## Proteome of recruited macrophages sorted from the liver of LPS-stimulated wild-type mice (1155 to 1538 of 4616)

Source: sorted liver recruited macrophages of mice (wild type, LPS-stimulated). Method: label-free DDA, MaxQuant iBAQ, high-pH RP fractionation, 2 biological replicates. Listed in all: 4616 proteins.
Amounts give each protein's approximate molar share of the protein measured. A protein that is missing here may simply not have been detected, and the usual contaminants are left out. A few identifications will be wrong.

1155. Khsrp, Far upstream element-binding protein 2 — 110 ppm
1156. Ear1, Eosinophil cationic protein 1 — 110 ppm
1157. Nop56, Nucleolar protein 56 — 110 ppm
1158. Nap1l4, Nucleosome assembly protein 1-like 4 — 110 ppm
1159. NP_031559.3, 2-oxoisovalerate dehydrogenase subunit alpha, mitochondrial — 110 ppm
1160. Hgsnat, Heparan-alpha-glucosaminide N-acetyltransferase — 110 ppm
1161. Timm8a1/Timm8a2, Mitochondrial import inner membrane translocase subunit Tim8 A — 110 ppm
1162. Rcn2, Reticulocalbin-2 — 110 ppm
1163. Cyp4f3, Cytochrome P450 4F3 — 110 ppm
1164. Vps26a, Vacuolar protein sorting-associated protein 26A — 110 ppm
1165. Psmd4, 26S proteasome non-ATPase regulatory subunit 4 — 110 ppm
1166. Alyref/Alyref2, THO complex subunit 4 — 110 ppm
1167. Dnm2, Dynamin-2 — 110 ppm
1168. Smarca5, SWI/SNF-related matrix-associated actin-dependent regulator of chromatin subfamily A member 5 — 110 ppm
1169. Dnaja1, DnaJ homolog subfamily A member 1 — 110 ppm
1170. Cct8, T-complex protein 1 subunit theta — 110 ppm
1171. Pnkd, Probable thioesterase PNKD — 110 ppm
1172. Opa1, Dynamin-like GTPase OPA1, mitochondrial — 110 ppm
1173. Serpinb6, Serpin B6 — 110 ppm
1174. Slc25a15, Mitochondrial ornithine transporter 1 — 110 ppm
1175. Eif3c, Eukaryotic translation initiation factor 3 subunit C — 110 ppm
1176. Ddx39b, Spliceosome RNA helicase Ddx39b — 110 ppm
1177. Eloc, Elongin-C — 110 ppm
1178. Ptbp3, Polypyrimidine tract-binding protein 3 — 110 ppm
1179. Dbnl, Drebrin-like protein — 110 ppm
1180. Chmp5, Charged multivesicular body protein 5 — 110 ppm
1181. Apoe, Apolipoprotein E — 110 ppm
1182. Cd2, T-cell surface antigen CD2 — 110 ppm
1183. Slc40a1, Ferroportin — 110 ppm
1184. Raly, RNA-binding protein Raly — 110 ppm
1185. Stard3, StAR-related lipid transfer protein 3 — 110 ppm
1186. Camk2d, Calcium/calmodulin-dependent protein kinase type II subunit delta — 110 ppm
1187. Pi4k2a, Phosphatidylinositol 4-kinase type 2-alpha — 110 ppm
1188. Slc39a7, Zinc transporter SLC39A7 — 110 ppm
1189. NP_031438.2, G-protein coupled receptor 182 — 110 ppm
1190. Aldh1a1, Aldehyde dehydrogenase 1A1 — 110 ppm
1191. Eif3a, Eukaryotic translation initiation factor 3 subunit A — 110 ppm
1192. Esyt2, Extended synaptotagmin-2 — 100 ppm
1193. Alg5, Dolichyl-phosphate beta-glucosyltransferase — 100 ppm
1194. Ilk, Scaffold protein ILK — 100 ppm
1195. Itgav, Integrin alpha-V — 100 ppm
1196. Snrpb/Snrpn, Small nuclear ribonucleoprotein-associated protein B — 100 ppm
1197. Eef1b, Elongation factor 1-beta — 100 ppm
1198. Mesd, LRP chaperone MESD — 100 ppm
1199. Nsf, Vesicle-fusing ATPase — 100 ppm
1200. Selenos, Selenoprotein S — 100 ppm
1201. Ces1d, Carboxylesterase 1D — 100 ppm
1202. Kif5b, Kinesin-1 heavy chain — 100 ppm
1203. Cln5, Bis(monoacylglycero)phosphate synthase CLN5 — 100 ppm
1204. Chchd2, Coiled-coil-helix-coiled-coil-helix domain-containing protein 2 — 100 ppm
1205. Creld2, Protein disulfide isomerase Creld2 — 100 ppm
1206. Cd48, CD48 antigen — 100 ppm
1207. Mgat1, Alpha-1,3-mannosyl-glycoprotein 2-beta-N-acetylglucosaminyltransferase — 100 ppm
1208. Gpi, Glucose-6-phosphate isomerase — 100 ppm
1209. Slc25a20, Mitochondrial carnitine/acylcarnitine carrier protein — 100 ppm
1210. Otulinl, Inactive ubiquitin thioesterase OTULINL — 100 ppm
1211. Cd1d1/Cd1d2, Antigen-presenting glycoprotein CD1d1 — 100 ppm
1212. Tspan7, Tetraspanin-7 — 100 ppm
1213. Ugt1a6, UDP-glucuronosyltransferase 1A6 — 100 ppm
1214. Ap3m1, AP-3 complex subunit mu-1 — 100 ppm
1215. Dync1li1, Cytoplasmic dynein 1 light intermediate chain 1 — 100 ppm
1216. Fgr, Tyrosine-protein kinase Fgr — 100 ppm
1217. Thy1, Thy-1 membrane glycoprotein — 100 ppm
1218. Igsf6, Immunoglobulin superfamily member 6 — 100 ppm
1219. Rab5a, Ras-related protein Rab-5A — 100 ppm
1220. Mavs, Mitochondrial antiviral-signaling protein — 100 ppm
1221. Ppa2, Inorganic pyrophosphatase 2, mitochondrial — 100 ppm
1222. Psen1, Presenilin-1 — 100 ppm
1223. Stt3b, Dolichyl-diphosphooligosaccharide--protein glycosyltransferase subunit STT3B — 100 ppm
1224. Ceacam1, Cell adhesion molecule CEACAM1 — 100 ppm
1225. Prpf19, Pre-mRNA-processing factor 19 — 100 ppm
1226. Psma7/Psma8, Proteasome subunit alpha type-7 — 100 ppm
1227. Psmb7, Proteasome subunit beta type-7 — 99 ppm
1228. Abhd16a, Phosphatidylserine lipase ABHD16A — 99 ppm
1229. Pcyt1a/Pcyt1b, Choline-phosphate cytidylyltransferase A — 99 ppm
1230. Nsdhl, Sterol-4-alpha-carboxylate 3-dehydrogenase, decarboxylating — 98 ppm
1231. Hccs, Holocytochrome c-type synthase — 98 ppm
1232. Fech, Ferrochelatase, mitochondrial — 98 ppm
1233. Twf2, Twinfilin-2 — 98 ppm
1234. Slc12a9, Solute carrier family 12 member 9 — 98 ppm
1235. Dhrs4, Dehydrogenase/reductase SDR family member 4 — 97 ppm
1236. Ptbp1, Polypyrimidine tract-binding protein 1 — 97 ppm
1237. Rbbp4, Histone-binding protein RBBP4 — 97 ppm
1238. Vps41, Vacuolar protein sorting-associated protein 41 homolog — 97 ppm
1239. Ifitm2, Interferon-induced transmembrane protein 2 — 97 ppm
1240. G6pdx, Glucose-6-phosphate 1-dehydrogenase X — 97 ppm
1241. Selenot, Thioredoxin reductase-like selenoprotein T — 97 ppm
1242. Abcd1, ATP-binding cassette sub-family D member 1 — 97 ppm
1243. Ahcy, Adenosylhomocysteinase — 97 ppm
1244. FAM120A, Constitutive coactivator of PPAR-gamma-like protein 1 — 97 ppm
1245. Cct6a, T-complex protein 1 subunit zeta — 97 ppm
1246. Vps29, Vacuolar protein sorting-associated protein 29 — 97 ppm
1247. Smarcc2, SWI/SNF complex subunit SMARCC2 — 96 ppm
1248. Eef1d, Elongation factor 1-delta — 96 ppm
1249. Psmd2, 26S proteasome non-ATPase regulatory subunit 2 — 96 ppm
1250. Eif3m, Eukaryotic translation initiation factor 3 subunit M — 96 ppm
1251. Msra, Mitochondrial peptide methionine sulfoxide reductase — 96 ppm
1252. Ptges3, Prostaglandin E synthase 3 — 96 ppm
1253. Ywhah, 14-3-3 protein eta — 96 ppm
1254. Sting1, Stimulator of interferon genes protein — 96 ppm
1255. Tmem214, Transmembrane protein 214 — 95 ppm
1256. Sar1b, Small COPII coat GTPase SAR1B — 95 ppm
1257. Scamp1, Secretory carrier-associated membrane protein 1 — 95 ppm
1258. Abcd2, ATP-binding cassette sub-family D member 2 — 95 ppm
1259. Rbm39, RNA-binding protein 39 — 95 ppm
1260. Ewsr1, RNA-binding protein EWS — 95 ppm
1261. Mccc1, Methylcrotonoyl-CoA carboxylase subunit alpha, mitochondrial — 95 ppm
1262. Eif3h, Eukaryotic translation initiation factor 3 subunit H — 94 ppm
1263. Ly75, Lymphocyte antigen 75 — 94 ppm
1264. Tst, Thiosulfate sulfurtransferase — 94 ppm
1265. Dhx15, ATP-dependent RNA helicase DHX15 — 94 ppm
1266. Naxd, ATP-dependent (S)-NAD(P)H-hydrate dehydratase — 94 ppm
1267. NP_001264051.1, heterogeneous nuclear ribonucleoprotein R isoform b — 94 ppm
1268. Copg1, Coatomer subunit gamma-1 — 94 ppm
1269. Luc7l2, Putative RNA-binding protein Luc7-like 2 — 93 ppm
1270. Uba1, Ubiquitin-like modifier-activating enzyme 1 — 93 ppm
1271. Oxct1, Succinyl-CoA:3-ketoacid coenzyme A transferase 1, mitochondrial — 93 ppm
1272. Hexb, Beta-hexosaminidase subunit beta — 93 ppm
1273. Glg1, Golgi apparatus protein 1 — 93 ppm
1274. Slc7a2, Cationic amino acid transporter 2 — 93 ppm
1275. Prkar2b, cAMP-dependent protein kinase type II-beta regulatory subunit — 93 ppm
1276. Myl9, Myosin regulatory light polypeptide 9 — 92 ppm
1277. Mbnl1/Mbnl2, Muscleblind-like protein 1 — 92 ppm
1278. Syk, Tyrosine-protein kinase SYK — 92 ppm
1279. Ap3b1, AP-3 complex subunit beta-1 — 92 ppm
1280. Caprin1, Caprin-1 — 92 ppm
1281. Cbx1, Chromobox protein homolog 1 — 91 ppm
1282. Arf4, ADP-ribosylation factor 4 — 91 ppm
1283. Eif3b, Eukaryotic translation initiation factor 3 subunit B — 91 ppm
1284. Nipsnap1, Protein NipSnap homolog 1 — 91 ppm
1285. Nfam1, NFAT activation molecule 1 — 91 ppm
1286. Calcrl, Calcitonin gene-related peptide type 1 receptor — 91 ppm
1287. Acot13, Acyl-coenzyme A thioesterase 13 — 90 ppm
1288. Actl6a, Actin-like protein 6A — 90 ppm
1289. NP_001156498.1, DnaJ (Hsp40) homolog, subfamily C, member 13 — 90 ppm
1290. Hsdl2, Hydroxysteroid dehydrogenase-like protein 2 — 90 ppm
1291. Eng, Endoglin — 90 ppm
1292. Ccz1, Vacuolar fusion protein CCZ1 homolog — 90 ppm
1293. Eif3k, Eukaryotic translation initiation factor 3 subunit K — 90 ppm
1294. Diaph1, Protein diaphanous homolog 1 — 90 ppm
1295. Glb1, Beta-galactosidase — 90 ppm
1296. Srsf7, Serine/arginine-rich splicing factor 7 — 90 ppm
1297. Aldob, Fructose-bisphosphate aldolase B — 89 ppm
1298. Atp11c, Phospholipid-transporting ATPase 11C — 89 ppm
1299. Sppl2a, Signal peptide peptidase-like 2A — 89 ppm
1300. Pccb, Propionyl-CoA carboxylase beta chain, mitochondrial — 89 ppm
1301. Hdac1, Histone deacetylase 1 — 89 ppm
1302. Ttr, Transthyretin — 89 ppm
1303. Glrx, Glutaredoxin-1 — 89 ppm
1304. Mcts1/Mcts2, Malignant T-cell-amplified sequence 1 — 89 ppm
1305. Tfam, Transcription factor A, mitochondrial — 89 ppm
1306. Stim1, Stromal interaction molecule 1 — 89 ppm
1307. Tmx4, Thioredoxin-related transmembrane protein 4 — 89 ppm
1308. Npnt, Nephronectin — 89 ppm
1309. Dnaja3, DnaJ homolog subfamily A member 3, mitochondrial — 89 ppm
1310. Psma3, Proteasome subunit alpha type-3 — 88 ppm
1311. Dysf, Dysferlin — 88 ppm
1312. NP_034517.2, class II histocompatibility antigen, M beta 1 chain precursor — 88 ppm
1313. Sun1, SUN domain-containing protein 1 — 88 ppm
1314. Acss1, Acetyl-coenzyme A synthetase 2-like, mitochondrial — 88 ppm
1315. Septin9, Septin-9 — 88 ppm
1316. Gltp, Glycolipid transfer protein — 88 ppm
1317. Gsto1, Glutathione S-transferase omega-1 — 88 ppm
1318. Eif2s2, Eukaryotic translation initiation factor 2 subunit 2 — 88 ppm
1319. Khdrbs1, KH domain-containing, RNA-binding, signal transduction-associated protein 1 — 88 ppm
1320. Slc12a7, Solute carrier family 12 member 7 — 88 ppm
1321. Pa2g4, Proliferation-associated protein 2G4 — 88 ppm
1322. Timm29, Mitochondrial import inner membrane translocase subunit Tim29 — 88 ppm
1323. Psmd11, 26S proteasome non-ATPase regulatory subunit 11 — 88 ppm
1324. Top2b, DNA topoisomerase 2-beta — 87 ppm
1325. Hras, GTPase HRas — 87 ppm
1326. Ssbp1, Single-stranded DNA-binding protein, mitochondrial — 87 ppm
1327. Kmo, Kynurenine 3-monooxygenase — 87 ppm
1328. Camk2g, Calcium/calmodulin-dependent protein kinase type II subunit gamma — 87 ppm
1329. Psma6, Proteasome subunit alpha type-6 — 87 ppm
1330. NP_033146.1, GTP-binding protein SAR1a — 87 ppm
1331. Stab2, Stabilin-2 — 87 ppm
1332. Tpt1, Translationally-controlled tumor protein — 86 ppm
1333. Inmt, Indolethylamine N-methyltransferase — 86 ppm
1334. Coro1c, Coronin-1C — 86 ppm
1335. Rras2, Ras-related protein R-Ras2 — 86 ppm
1336. Pfkp, ATP-dependent 6-phosphofructokinase, platelet type — 86 ppm
1337. Kdsr, 3-ketodihydrosphingosine reductase — 86 ppm
1338. Serbp1, SERPINE1 mRNA-binding protein 1 — 86 ppm
1339. Mfsd10, Major facilitator superfamily domain-containing protein 10 — 86 ppm
1340. NP_034512.2, H-2 class II histocompatibility antigen, I-E beta chain precursor — 86 ppm
1341. Commd9, COMM domain-containing protein 9 — 86 ppm
1342. Sptlc2, Serine palmitoyltransferase 2 — 86 ppm
1343. NP_032326.3, heat shock 70 kDa protein 4 — 85 ppm
1344. Cnpy3, Protein canopy homolog 3 — 85 ppm
1345. Twf1, Twinfilin-1 — 85 ppm
1346. Ckb, Creatine kinase B-type — 85 ppm
1347. NP_079803.2, signal recognition particle 19 kDa protein — 85 ppm
1348. Serpina3k, Serine protease inhibitor A3K — 85 ppm
1349. Cyp2a12, Cytochrome P450 2A12 — 85 ppm
1350. Anp32a, Acidic leucine-rich nuclear phosphoprotein 32 family member A — 85 ppm
1351. Pam16, Mitochondrial import inner membrane translocase subunit TIM16 — 84 ppm
1352. Acad9, Complex I assembly factor ACAD9, mitochondrial — 84 ppm
1353. Stip1, Stress-induced-phosphoprotein 1 — 84 ppm
1354. Gar1, H/ACA ribonucleoprotein complex subunit 1 — 84 ppm
1355. Arl1, ADP-ribosylation factor-like protein 1 — 83 ppm
1356. Impdh2, Inosine-5'-monophosphate dehydrogenase 2 — 83 ppm
1357. Rab31, Ras-related protein Rab-31 — 83 ppm
1358. Fkbp8, Peptidyl-prolyl cis-trans isomerase FKBP8 — 83 ppm
1359. Psmb3, Proteasome subunit beta type-3 — 83 ppm
1360. Rbm19, Probable RNA-binding protein 19 — 83 ppm
1361. Myl7, Myosin regulatory light chain 2, atrial isoform — 82 ppm
1362. Snx9, Sorting nexin-9 — 82 ppm
1363. Akr1b1, Aldo-keto reductase family 1 member B1 — 82 ppm
1364. Gda, Guanine deaminase — 82 ppm
1365. Pcbd2, Pterin-4-alpha-carbinolamine dehydratase 2 — 82 ppm
1366. Tmem115, Transmembrane protein 115 — 82 ppm
1367. Tubb6, Tubulin beta-6 chain — 82 ppm
1368. Tax1bp3, Tax1-binding protein 3 — 82 ppm
1369. Stxbp3, Syntaxin-binding protein 3 — 82 ppm
1370. Plbd2, Putative phospholipase B-like 2 — 82 ppm
1371. Nsfl1c, NSFL1 cofactor p47 — 82 ppm
1372. Snu13, NHP2-like protein 1 — 82 ppm
1373. Hspb1, Heat shock protein beta-1 — 82 ppm
1374. Mrps17, Small ribosomal subunit protein uS17m — 82 ppm
1375. Acbd3, Golgi resident protein GCP60 — 82 ppm
1376. Cyp2c50, Cytochrome P450 2C50 — 81 ppm
1377. Cln8, Protein CLN8 — 81 ppm
1378. Psmc6, 26S proteasome regulatory subunit 10B — 81 ppm
1379. Cd22, B-cell receptor CD22 — 81 ppm
1380. Eef1g, Elongation factor 1-gamma — 81 ppm
1381. NP_001258693.1, tropomyosin alpha-3 chain isoform 5 — 81 ppm
1382. Dnajc3, DnaJ homolog subfamily C member 3 — 81 ppm
1383. NP_001158725.1, cTAGE family member 5 isoform 2 — 81 ppm
1384. Dctn6, Dynactin subunit 6 — 80 ppm
1385. Msr1, Macrophage scavenger receptor types I and II — 80 ppm
1386. Txndc17, Thioredoxin domain-containing protein 17 — 80 ppm
1387. Sucla2, Succinate--CoA ligase [ADP-forming] subunit beta, mitochondrial — 80 ppm
1388. Rdh7, Retinol dehydrogenase 7 — 80 ppm
1389. Plbd1, Phospholipase B-like 1 — 80 ppm
1390. Hint1, Adenosine 5'-monophosphoramidase HINT1 — 80 ppm
1391. Pef1, Peflin — 79 ppm
1392. Tmem160, Transmembrane protein 160 — 79 ppm
1393. Snrnp200, U5 small nuclear ribonucleoprotein 200 kDa helicase — 79 ppm
1394. Ehhadh, Peroxisomal bifunctional enzyme — 79 ppm
1395. Eif1/Eif1b, Eukaryotic translation initiation factor 1 — 79 ppm
1396. Agpat4, 1-acyl-sn-glycerol-3-phosphate acyltransferase delta — 79 ppm
1397. Ddx6, Probable ATP-dependent RNA helicase DDX6 — 79 ppm
1398. Epcam, Epithelial cell adhesion molecule — 79 ppm
1399. Atad1, Outer mitochondrial transmembrane helix translocase — 79 ppm
1400. Cers2, Ceramide synthase 2 — 79 ppm
1401. Fermt3, Fermitin family homolog 3 — 79 ppm
1402. Sec62, Translocation protein SEC62 — 78 ppm
1403. Tinagl1, Tubulointerstitial nephritis antigen-like — 78 ppm
1404. Tpd52l2, Tumor protein D54 — 78 ppm
1405. NP_034988.2, myosin light chain 4 — 78 ppm
1406. Ddt, D-dopachrome decarboxylase — 78 ppm
1407. Mrps18b, Small ribosomal subunit protein mS40 — 78 ppm
1408. Tmem175, Endosomal/lysosomal proton channel TMEM175 — 78 ppm
1409. Tmem219, Insulin-like growth factor-binding protein 3 receptor — 78 ppm
1410. Pcna, Proliferating cell nuclear antigen — 78 ppm
1411. Slco1b2, Solute carrier organic anion transporter family member 1B2 — 78 ppm
1412. Hnrnph2, Heterogeneous nuclear ribonucleoprotein H2 — 77 ppm
1413. Cyp2d26, Cytochrome P450 2D26 — 77 ppm
1414. Lamb2, Laminin subunit beta-2 — 77 ppm
1415. Nars1, Asparagine--tRNA ligase, cytoplasmic — 77 ppm
1416. Mrpl32, Large ribosomal subunit protein bL32m — 77 ppm
1417. Cyp4v2, Cytochrome P450 4V2 — 77 ppm
1418. Mrps16, Small ribosomal subunit protein bS16m — 77 ppm
1419. Thbd, Thrombomodulin — 77 ppm
1420. Cox17, Cytochrome c oxidase copper chaperone — 77 ppm
1421. Tcp1, T-complex protein 1 subunit alpha — 76 ppm
1422. Snapin, SNARE-associated protein Snapin — 76 ppm
1423. Rhob, Rho-related GTP-binding protein RhoB — 76 ppm
1424. Ehd2, EH domain-containing protein 2 — 76 ppm
1425. Dnaja2, DnaJ homolog subfamily A member 2 — 76 ppm
1426. Bub3, Mitotic checkpoint protein BUB3 — 76 ppm
1427. Elob, Elongin-B — 76 ppm
1428. Ptges2, Prostaglandin E synthase 2 — 76 ppm
1429. Dnajc9, DnaJ homolog subfamily C member 9 — 76 ppm
1430. Acly, ATP-citrate synthase — 76 ppm
1431. Cfp, Properdin — 76 ppm
1432. Sfxn2, Sideroflexin-2 — 76 ppm
1433. Prex1, Phosphatidylinositol 3,4,5-trisphosphate-dependent Rac exchanger 1 protein — 75 ppm
1434. Nid1, Nidogen-1 — 75 ppm
1435. Vcl, Vinculin — 75 ppm
1436. Man2b1, Lysosomal alpha-mannosidase — 75 ppm
1437. Slc16a1, Monocarboxylate transporter 1 — 75 ppm
1438. Trappc3, Trafficking protein particle complex subunit 3 — 75 ppm
1439. Ramp2, Receptor activity-modifying protein 2 — 75 ppm
1440. Rgs19, Regulator of G-protein signaling 19 — 74 ppm
1441. Lipa, Lysosomal acid lipase/cholesteryl ester hydrolase — 74 ppm
1442. Pecam1, Platelet endothelial cell adhesion molecule — 74 ppm
1443. Q9D7E4, UPF0449 protein C19orf25 homolog — 74 ppm
1444. Fundc1, FUN14 domain-containing protein 1 — 74 ppm
1445. Ucp3, Putative mitochondrial transporter UCP3 — 74 ppm
1446. NP_058076.2, vesicle-associated membrane protein 4 — 74 ppm
1447. Dgat1, Diacylglycerol O-acyltransferase 1 — 74 ppm
1448. Ostm1, Osteopetrosis-associated transmembrane protein 1 — 74 ppm
1449. Pafah1b2, Platelet-activating factor acetylhydrolase IB subunit alpha2 — 74 ppm
1450. Lta4h, Leukotriene A-4 hydrolase — 74 ppm
1451. Nop10, H/ACA ribonucleoprotein complex subunit 3 — 74 ppm
1452. Aldh4a1, Delta-1-pyrroline-5-carboxylate dehydrogenase, mitochondrial — 74 ppm
1453. Ddx1, ATP-dependent RNA helicase DDX1 — 73 ppm
1454. Htatip2, Protein HTATIP2 — 73 ppm
1455. Rmdn3, Regulator of microtubule dynamics protein 3 — 73 ppm
1456. Shmt2, Serine hydroxymethyltransferase, mitochondrial — 73 ppm
1457. Tor1aip2, Torsin-1A-interacting protein 2 — 72 ppm
1458. Sf3a3, Splicing factor 3A subunit 3 — 72 ppm
1459. Mpz, Myelin protein P0 — 72 ppm
1460. Pnpla7, Patatin-like phospholipase domain-containing protein 7 — 72 ppm
1461. Plpp3, Phospholipid phosphatase 3 — 72 ppm
1462. Bckdhb, 2-oxoisovalerate dehydrogenase subunit beta, mitochondrial — 72 ppm
1463. Cyp20a1, Cytochrome P450 20A1 — 71 ppm
1464. Sec11c, Signal peptidase complex catalytic subunit SEC11C — 71 ppm
1465. Galc, Galactocerebrosidase — 71 ppm
1466. NP_058593.2, mitochondrial import inner membrane translocase subunit Tim23 — 71 ppm
1467. Kpnb1, Importin subunit beta-1 — 71 ppm
1468. Nans, N-acetylneuraminate-9-phosphate synthase — 71 ppm
1469. Dkc1, H/ACA ribonucleoprotein complex subunit DKC1 — 70 ppm
1470. Rftn1, Raftlin — 70 ppm
1471. Gatd1, Glutamine amidotransferase-like class 1 domain-containing protein 1 — 70 ppm
1472. Mrpl14, Large ribosomal subunit protein uL14m — 70 ppm
1473. Adh1, Alcohol dehydrogenase 1 — 70 ppm
1474. Chmp6, Charged multivesicular body protein 6 — 70 ppm
1475. Sf1, Splicing factor 1 — 70 ppm
1476. Sf3b3, Splicing factor 3B subunit 3 — 70 ppm
1477. Pabpn1, Polyadenylate-binding protein 2 — 70 ppm
1478. Mybbp1a, Myb-binding protein 1A — 70 ppm
1479. Fndc3a, Fibronectin type-III domain-containing protein 3A — 70 ppm
1480. Man2a1, Alpha-mannosidase 2 — 69 ppm
1481. Reep6, Receptor expression-enhancing protein 6 — 69 ppm
1482. Slc9a9, Sodium/hydrogen exchanger 9 — 69 ppm
1483. Cct4, T-complex protein 1 subunit delta — 69 ppm
1484. Wasf2, Actin-binding protein WASF2 — 69 ppm
1485. Tmcc3, Transmembrane and coiled-coil domain protein 3 — 69 ppm
1486. Tmx2, Thioredoxin-related transmembrane protein 2 — 69 ppm
1487. NP_080419.2, fatty acyl-CoA reductase 1 — 69 ppm
1488. Usp25, Ubiquitin carboxyl-terminal hydrolase 25 — 69 ppm
1489. Vwa5a, von Willebrand factor A domain-containing protein 5A — 69 ppm
1490. Slc16a10, Monocarboxylate transporter 10 — 68 ppm
1491. Sf3b2, Splicing factor 3B subunit 2 — 68 ppm
1492. NP_001038209.2, glutaryl-CoA dehydrogenase, mitochondrial — 68 ppm
1493. Srp9, Signal recognition particle 9 kDa protein — 68 ppm
1494. Ncf1, Neutrophil cytosol factor 1 — 68 ppm
1495. Cdc37, Hsp90 co-chaperone Cdc37 — 68 ppm
1496. Stx5, Syntaxin-5 — 68 ppm
1497. Numa1, Nuclear mitotic apparatus protein 1 — 68 ppm
1498. Fgb, Fibrinogen beta chain — 68 ppm
1499. Cebpb, CCAAT/enhancer-binding protein beta — 68 ppm
1500. Kiaa2013, Uncharacterized protein KIAA2013 — 68 ppm
1501. Epb41l2, Band 4.1-like protein 2 — 67 ppm
1502. Ano10, Anoctamin-10 — 67 ppm
1503. Snrnp40, U5 small nuclear ribonucleoprotein 40 kDa protein — 67 ppm
1504. Sec23a, Protein transport protein Sec23A — 67 ppm
1505. Mboat7, Membrane-bound acylglycerophosphatidylinositol O-acyltransferase MBOAT7 — 67 ppm
1506. Uap1l1, UDP-N-acetylhexosamine pyrophosphorylase-like protein 1 — 67 ppm
1507. Arhgap1, Rho GTPase-activating protein 1 — 67 ppm
1508. Col6a1, Collagen alpha-1(VI) chain — 67 ppm
1509. Arpc5l, Actin-related protein 2/3 complex subunit 5-like protein — 67 ppm
1510. S100a16, Protein S100-A16 — 67 ppm
1511. Dnajc19, Mitochondrial import inner membrane translocase subunit TIM14 — 67 ppm
1512. Enpep, Glutamyl aminopeptidase — 67 ppm
1513. Sel1l, Protein sel-1 homolog 1 — 67 ppm
1514. Prpf8, Pre-mRNA-processing-splicing factor 8 — 67 ppm
1515. Sh3glb1, Endophilin-B1 — 67 ppm
1516. Mxra7, Matrix-remodeling-associated protein 7 — 67 ppm
1517. C1qb, Complement C1q subcomponent subunit B — 67 ppm
1518. Chtop, Chromatin target of PRMT1 protein — 67 ppm
1519. Hnrnpul1, Heterogeneous nuclear ribonucleoprotein U-like protein 1 — 66 ppm
1520. Tollip, Toll-interacting protein — 66 ppm
1521. Clec6a, C-type lectin domain family 6 member A — 66 ppm
1522. Tsfm, Elongation factor Ts, mitochondrial — 66 ppm
1523. Flvcr2, Choline/ethanolamine transporter FLVCR2 — 66 ppm
1524. Ppox, Protoporphyrinogen oxidase — 66 ppm
1525. Dcakd, Dephospho-CoA kinase domain-containing protein — 66 ppm
1526. Eif6, Eukaryotic translation initiation factor 6 — 66 ppm
1527. Nfya, Nuclear transcription factor Y subunit alpha — 66 ppm
1528. Slc67a1, Solute carrier family 22 member 18 — 66 ppm
1529. NP_038843.2, bromodomain adjacent to zinc finger domain protein 1A — 66 ppm
1530. Cyp1a2, Cytochrome P450 1A2 — 66 ppm
1531. Ifi204, Interferon-activable protein 204 — 66 ppm
1532. Serpina1d, Alpha-1-antitrypsin 1-4 — 66 ppm
1533. Rab44, Ras-related protein Rab-44 — 66 ppm
1534. Cyp2d10, Cytochrome P450 2D10 — 65 ppm
1535. Mrpl38, Large ribosomal subunit protein mL38 — 65 ppm
1536. Psmc1, 26S proteasome regulatory subunit 4 — 65 ppm
1537. Acadsb, Short/branched chain specific acyl-CoA dehydrogenase, mitochondrial — 65 ppm
1538. Isg15, Ubiquitin-like protein ISG15 — 65 ppm